## Felis catus SERBP1 – SERPINE1 mRNA binding protein 1 [M3VV33]

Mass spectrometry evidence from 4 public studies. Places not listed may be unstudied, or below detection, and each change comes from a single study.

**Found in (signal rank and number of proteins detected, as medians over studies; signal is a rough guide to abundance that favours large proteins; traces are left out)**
- blood serum [no. 460 of 1600 (1 study)]
- renal medulla [no. 790 of 2400 (1 study)]
- renal cortex [no. 870 of 2600 (1 study)]
- oocytes [no. 1500 of 3200 (1 study)]
- skeletal muscle [no. 1300 of 2100 (1 study)]